## Insr Insulin receptor, Mus musculus [P15208]

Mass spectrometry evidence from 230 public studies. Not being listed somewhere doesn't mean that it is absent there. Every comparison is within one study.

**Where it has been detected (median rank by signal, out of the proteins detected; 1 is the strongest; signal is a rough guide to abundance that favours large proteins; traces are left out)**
- cortical GFP-negative cells	#66 of 4700 (1 study)
- heart left ventricle	#1500 of 5000 (3 studies, 1300 to 2500)
- cerebral microvessels	#1100 of 2300 (1 study)
- hepatocytes	#1900 of 6600 (3 studies, 1500 to 2300)
- adipose tissue	#1900 of 6500 (1 study)
- thalamus	#2500 of 8800 (1 study)
- kidney glomerulus	#2500 of 8800 (1 study)
- embryo head	#2400 of 7400 (1 study)
- ML-1 cells	#2400 of 7000 (1 study)
- cardiomyocytes	#2200 of 5800 (2 studies, 2200 to 2300)
- thoracic aorta	#2600 of 7900 (1 study)
- hepatoma cells	#2800 of 8600 (1 study)
- colon epithelium (Mus musculus with Citrobacter rodentium)	#2400 of 6300 (1 study)
- colon epithelial cells	#2500 of 6800 (3 studies, 1900 to 3400)
- quadriceps muscle	#1700 of 3100 (1 study)
- glomerulus	#2400 of 6100 (3 studies, 1800 to 3500)
- prefrontal cortex	#2500 of 6200 (3 studies, 2300 to 3700)
- E0771 cells	#2500 of 6000 (1 study)
- subcutaneous adipose tissue	#3000 of 8700 (1 study)
- embryonic cerebral cortex	#2500 of 6200 (2 studies, 1600 to 3400)
- heart	#2200 of 4600 (14 studies, middle half 2100 to 2800)
- Th17 cells	#2600 of 6000 (1 study)
- liver sinusoidal endothelial cells	#2700 of 6500 (1 study)
- pancreatic cancer cells	#2800 of 7100 (1 study)
- liver	#2500 of 5400 (54 studies, middle half 2000 to 3100)
- kidney tubules	#2800 of 6600 (1 study)
- visceral adipose tissue	#3300 of 8700 (1 study)
- jejunum	#3100 of 7600 (2 studies, 1700 to 4400)
- striatum	#3200 of 7700 (2 studies, 3000 to 3400)
- skeletal muscle	#3300 of 7500 (2 studies, 3000 to 3600)
- small intestine epithelium	#2700 of 4900 (1 study)
- MIN6 cells	#3500 of 8300 (1 study)
- left ventricle	#2700 of 4900 (3 studies, 2100 to 2700)
- primary hepatocytes	#2700 of 4900 (2 studies, 2200 to 3200)
- right ventricle	#2700 of 4900 (3 studies, 2200 to 3500)
- posterior presomitic mesoderm	#3300 of 7400 (1 study)
- diaphragm	#3100 of 6100 (1 study)
- brown adipose tissue	#3100 of 6000 (5 studies, 1900 to 4000)
- cerebral cortex	#3300 of 6700 (4 studies, 2200 to 4500)
- kidney	#3100 of 5900 (14 studies, middle half 2900 to 3400)
- left atrium	#2900 of 5300 (2 studies, 2700 to 3200)
- MH22a cells	#3200 of 6300 (1 study)
- bone marrow-derived macrophages	#3600 of 7800 (1 study)
- submandibular gland	#2500 of 3600 (1 study)
- brain	#3500 of 6900 (15 studies, middle half 3000 to 4100)
- intestine	#3600 of 7600 (3 studies, 1700 to 4200)
- right atrium	#3100 of 5500 (2 studies, 2900 to 3300)
- brain endothelial cells	#2900 of 4900 (4 studies, 2000 to 4500)
- gastric epithelial cells	#2800 of 4400 (1 study)
- epididymal white adipose tissue	#3500 of 6700 (2 studies, 2700 to 4200)
- intestinal epithelial cells	#3600 of 7300 (1 study)
- retina	#3500 of 6700 (4 studies, 690 to 4200)
- podocytes	#3700 of 7400 (1 study)
- neural retina	#3400 of 6200 (2 studies, 3300 to 3400)
- lung	#3800 of 7900 (7 studies, 2600 to 4500)
- glomerular endothelial cells	#2700 of 4000 (1 study)
- glomeruli	#4400 of 9700 (1 study)
- lung adenocarcinoma cells	#3400 of 5500 (1 study)
- cerebellum	#3700 of 6600 (3 studies, 3400 to 4600)
- liver-recruited macrophages	#3100 of 4600 (1 study)
- Th2 cells	#3900 of 7200 (1 study)
- soleus muscle	#3100 of 4500 (2 studies, 2900 to 3300)
- LM3 cells	#3500 of 5800 (1 study)
- hippocampus	#3800 of 6600 (10 studies, middle half 3400 to 4200)
- astrocytes	#3900 of 6800 (2 studies, 3300 to 4400)
- gonadal adipose tissue	#3700 of 6400 (1 study)
- C2C12 cells	#4000 of 7200 (1 study)
- mini-oocytes	#3800 of 6000 (1 study)
- preosteoclasts	#3600 of 5600 (1 study)
- blood progenitor cells	#4400 of 8300 (1 study)
- subcutaneous white adipose tissue	#3800 of 6100 (3 studies, 3300 to 3900)
- stomach	#4400 of 8000 (2 studies, 3800 to 5000)
- cardiac outflow tract	#3900 of 6200 (1 study)
- neocortex	#3600 of 5100 (1 study)
- proximal colon	#3900 of 5900 (1 study)
- anterior presomitic mesoderm	#4300 of 7500 (1 study)
- embryonic fibroblasts	#4100 of 6800 (4 studies, 3500 to 4200)
- small intestine	#4200 of 6900 (1 study)
- ovary	#4200 of 6900 (2 studies, 3800 to 4500)
- distal colon	#3900 of 6000 (1 study)
- cortical neurons	#4700 of 8600 (1 study)
- large intestine	#4400 of 7300 (1 study)
- cortex	#4200 of 6700 (1 study)
- Hepa 1-6 cells	#4600 of 7800 (1 study)
- dorsal root ganglion	#4900 of 8800 (2 studies, 4900 to 5000)
- pancreas	#4500 of 7400 (2 studies, 4300 to 4800)
- colon	#5100 of 9400 (2 studies, 4700 to 5600)
- sciatic nerve	#4300 of 6700 (2 studies, 4100 to 4500)
- primary neurons	#5200 of 9200 (1 study)
- fibroblasts	#4800 of 7900 (1 study)
- forebrain	#4700 of 7600 (1 study)
- spleen	#5100 of 8600 (3 studies, 4800 to 5800)
- gonadal white adipocytes	#4800 of 7600 (1 study)
- somites	#4800 of 7500 (1 study)
- hypothalamus	#4700 of 7100 (2 studies, 4600 to 4800)
- lung fibroblasts	#4700 of 7100 (1 study)
- IMG microglial cells	#5500 of 8100 (1 study)
- thymus	#5500 of 8000 (1 study)
- BV-2 cells	#5600 of 8100 (1 study)

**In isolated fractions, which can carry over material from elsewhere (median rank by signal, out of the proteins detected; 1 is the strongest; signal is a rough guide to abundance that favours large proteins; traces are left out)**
- embryonic stem cells, cell surface	#47 of 1000 (1 study)
- pancreatic cancer cells, cell surface	#78 of 590 (1 study)
- dermal microvascular endothelial cells, extracellular vesicles	#210 of 3300 (1 study)
- embryonic fibroblasts, cell surface	#97 of 570 (1 study)
- M1 myeloid leukemia cells, cell surface	#130 of 800 (1 study)
- intestine, integral membranes	#510 of 1900 (1 study)
- E0771 LM2 cells, plasma membrane	#740 of 3300 (1 study)
- lung, extracellular vesicles	#830 of 3600 (1 study)
- brain, extracellular vesicles	#980 of 3700 (1 study)
- heart, membranes	#1300 of 4900 (1 study)
- liver, cytoplasm	#1700 of 6600 (1 study)
- cerebral cortex, synaptoneurosomes	#2000 of 8600 (1 study)

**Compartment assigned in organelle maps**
- plasma membrane	cortical neurons, primary neurons, E14TG2a cells

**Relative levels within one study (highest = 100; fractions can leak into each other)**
- posterior presomitic mesoderm 100, anterior presomitic mesoderm 47, somites 32
- fractions of 4T1 cells: motile vesicles 100, 2800 g pellet 49, small extracellular vesicles 45, large extracellular vesicles 45, down to blebbisomes 36

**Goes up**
- splenic CD23+ B cells from mice, purified and stimulated in vitro | TLR9 ligand added vs none, in wild-type B cells stimulated with anti-IgM and anti-CD40 | 1.7x (n=4)
- splenic CD23+ B cells from mice, purified and stimulated in vitro | TLR9 ligand added vs none, in Rock1 knockout B cells stimulated with anti-IgM and anti-CD40 | 1.6x (n=4)
- mouse brain endothelial bEnd.3 cells | 5 uM corticosterone (24 h) vs medium control | 1.6x (n=5)
- primary CD4+ T cells from mice transduced with an empty vector | CD3/CD28 activation for 48 h vs non-stimulated, empty vector | 1.5x (n=4)
- mouse embryonic fibroblasts and early iPSC colonies during reprogramming with Yamanaka factors | CYLD-deficient vs wild-type, day 3 of reprogramming | 2.4x (n=3)
- mouse embryonic fibroblasts and early iPSC colonies during reprogramming with Yamanaka factors | CYLD-deficient vs wild-type, day 4 of reprogramming | 2.1x (n=3)
- neutrophils differentiated from mouse Hoxb8 cells for 4 days vs mouse Hoxb8 cell-derived progenitors, before differentiation | day 4 neutrophils vs day 0 progenitors, control cells | quantified only in d4 control (n=3)
- mini-gut organoids grown from mouse Lgr5+ intestinal stem cells in Matrigel | differentiated enterocyte-like state (Wnt inhibition with IWP-2) vs crypt-like state (Wnt stimulation with CHIR99021) | 2.7x (n=3)
- mini-gut organoids grown in Matrigel from mouse Lgr5+ intestinal stem cells | differentiated (Wnt inhibition, IWP-2) vs crypt-like (Wnt stimulation, CHIR99021) | 2.5x (n=3)
- cultured primary mouse mast cells | IL-4 and IL-33 vs untreated | 1.5x (n=4)
- neocortex lysate of CD-1 mice | E15.5 vs E14 | 2.8x (n=3)
- murine T cells | hypoxia vs normoxia, wild type | 2.5x (n=4)

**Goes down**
- splenic follicular B cells from mice, sorted and activated in culture with anti-IgM and IL-4 for 24 h | Myc knockout vs control | 2.6x (n=3)
- adipocyte-derived extracellular vesicles from epididymal white adipose tissue of male C57BL/6J mice, isolated by ultracentrifugation | obese vs lean mice, ultracentrifugation-isolated AdEVs | 2.4x (n=4)
- adipocyte-derived extracellular vesicles from epididymal white adipose tissue of male C57BL/6J mice, isolated by size-exclusion chromatography | obese vs lean mice, SEC-isolated AdEVs | 2.9x (n=4)
- interscapular brown adipose tissue of mice | high-fat diet vs normal chow diet | 1.7x (n=4)
- duodenum of adult MCPT5Cre x ST2f/f mast cell ST2 conditional knockout mice | Hpb infection (day 14) vs naive, in mast cell ST2 cKO mice | 1.5x (n=4)
- heart tissue of mice | heterozygous Chchd10 mutant knock-in vs wild type | 1.4x (n=4)
- livers of adult female mice after 24 h fasting | hepatocyte Tsc1 knockout with RagA GTP vs wild type | 1.4x (n=4)
- cytoplasmic fraction of livers from 3-month-old C57BL/6 mice | hepatocyte-specific Atg7 knockout vs control | 1.9x
- primary hepatocytes isolated from liver of adult male C57BL/6NTac mice and 2D-cultured vs liver of adult male C57BL/6NTac mice | 24 h 2D culture of primary hepatocytes vs whole liver | 2.1x (n=8)
- spleen of C57BL/6J mice | 4 weeks vs 1 week of age | 1.8x (n=10)

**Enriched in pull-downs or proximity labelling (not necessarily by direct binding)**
- TurboID streptavidin pull-downs from mouse embryonic fibroblast cells | TurboID pull-down vs general negative control | 3x (n=5)

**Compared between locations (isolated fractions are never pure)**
- extracellular vesicles from mouse 4T1 breast cancer cells | MoVes vs small EVs | 2.4x higher (n=3)
- extracellular vesicles from mouse 4T1 breast cancer cells | MoVes vs large EVs | 1.9x higher (n=3)
- Mus musculus | brain capillary fraction vs whole brain lysate | 1.7x higher (n=4)
- Mus musculus nuclear extract | kidney vs liver, ZT4 | 2.6x lower (n=3)
- Mus musculus nuclear extract | kidney vs liver, ZT7 | 2.7x lower (n=3)
- Mus musculus nuclear extract | kidney vs liver, ZT10 | 1.6x lower (n=3)
- heart tissue of mice | left atrium vs left ventricle | 1.5x lower (n=3)
- Mus musculus | liver vs brain | 1.6x higher (n=2)
- Mus musculus nuclear extract | lung vs liver, ZT7 | 2.2x lower (n=3)
- Mus musculus nuclear extract | lung vs liver, ZT10 | 2.2x lower (n=3)
- heart tissue of mice | right atrium vs right ventricle | 1.7x lower (n=3)

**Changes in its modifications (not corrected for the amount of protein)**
- S1304 phosphorylation (P15208): mouse 3T3-L1 adipocytes differentiated in culture | insulin (100 nM, 10 min) vs no insulin, in control cells | quantified only in control insulin (n=6)
- S1304 phosphorylation (P15208): mouse 3T3-L1 adipocytes differentiated in culture | insulin (100 nM, 10 min) vs no insulin, in dexamethasone-treated cells | quantified only in dex insulin (n=4)
- S1337 phosphorylation (P15208): mouse 3T3-L1 adipocytes differentiated in culture | insulin (100 nM, 10 min) vs no insulin, in dexamethasone-treated cells | 1.8x higher (n=4)
- S1337 phosphorylation (P15208): mouse 3T3-L1 adipocytes differentiated in culture | dexamethasone vs untreated, both insulin-stimulated | 3.5x higher (n=4)
- S1337 phosphorylation (P15208): mouse 3T3-L1 adipocytes differentiated in culture | dexamethasone vs untreated, both unstimulated | 1.8x higher (n=4)
- S1338 phosphorylation (P15208): ULK1/ULK2 double knockout mouse embryonic fibroblasts | HBSS starvation (1 h) vs fed DMEM, in ULK1-re-expressing cells | 1.7x higher (n=5)
- S1340 phosphorylation (P15208): mouse NIH3T3 cell clones stably expressing human Erk1 | BVD-523 vs no inhibitor, Erk1 R84S, day 3 | 4.5x lower (n=3)
- S775 O-GalNAc glycosylation (P15208): submandibular gland of six-month-old male mice | Galnt3 knockout vs wild type | 1.4x lower (n=2)
- T763 O-GalNAc glycosylation (P15208): submandibular gland of six-month-old female mice | Galnt3 knockout vs wild type | 1.5x higher (n=2)
- Y1175 phosphorylation (P15208): 3T3-L1 adipocytes differentiated in culture from fibroblasts | insulin stimulation vs no insulin, both untreated | quantified only in control insulin (n=4)
- Y1179 phosphorylation (P15208): 3T3-L1 adipocytes differentiated in culture from fibroblasts | insulin stimulation vs no insulin, both untreated | quantified only in control insulin (n=4)
- Y1351 phosphotyrosine (P15208): mouse NMuMG mammary epithelial cells stably expressing the indicated construct | Fgfr2 lacking exon 18 vs full-length Fgfr2 | 2.7x higher (n=3)